FLNB, Filamin B in Macaca fascicularis [A0A2K5WHB3]

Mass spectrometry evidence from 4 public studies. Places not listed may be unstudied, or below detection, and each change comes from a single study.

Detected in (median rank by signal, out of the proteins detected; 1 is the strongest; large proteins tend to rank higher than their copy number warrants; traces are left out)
• spinal cord [#380 of 5200 (1 study)]
• liver [#590 of 4300 (1 study)]
• sperm [#590 of 1500 (1 study)]
• cerebral cortex [#1200 of 5300 (1 study)]

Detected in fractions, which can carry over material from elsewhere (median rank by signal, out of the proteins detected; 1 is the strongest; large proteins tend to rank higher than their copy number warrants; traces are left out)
• cerebral cortex, synaptosomes [#1600 of 7900 (1 study)]